## Trypanosoma cruzi C4B63_7g81 (Twinfilin)

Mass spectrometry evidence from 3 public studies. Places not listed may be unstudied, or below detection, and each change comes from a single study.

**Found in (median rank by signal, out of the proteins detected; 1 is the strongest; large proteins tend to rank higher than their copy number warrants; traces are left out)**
• cultured cells (Trypanosoma cruzi with Rattus norvegicus)  #370 of 3100 (1 study)
• cultured cells  #720 of 3200 (1 study)
• trypomastigotes  #730 of 2300 (1 study)

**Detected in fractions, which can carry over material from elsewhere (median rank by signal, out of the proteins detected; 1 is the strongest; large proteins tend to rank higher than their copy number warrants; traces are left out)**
• cultured cells, soluble fraction  #230 of 2000 (1 study)

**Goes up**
• amastigotes vs epimastigotes, in Trypanosoma cruzi Sylvio X10 amastigotes purified from infected H9-C2 cardiomyocyte cultures vs Trypanosoma cruzi Sylvio X10 epimastigotes from axenic culture: 1.9x (n=4)